yezE (Uncharacterized HTH-type transcriptional regulator YezE) in Bacillus subtilis

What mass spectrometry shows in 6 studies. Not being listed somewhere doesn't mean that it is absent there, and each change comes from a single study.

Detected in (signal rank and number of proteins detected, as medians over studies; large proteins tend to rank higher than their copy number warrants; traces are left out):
spores and germinating cells; rank 930 of 1500 (1 study)
cultured cells; rank 1000 of 1700 (2 studies, 970 to 1100)
pellicle biofilm; rank 1600 of 2500 (1 study)

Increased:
Bacillus subtilis strain 168 (KM0) cells grown in mineral salt medium | 75 g/L surfactin (10 min) vs untreated | 1.6-fold (n=3)

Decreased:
Bacillus subtilis PY79 cells with clean deletion of rsbRA-rsbS and all other stressosome components vs Bacillus subtilis PY79 wild-type cells | stressosome component deletion vs wild type, untreated | 1.6-fold (n=3)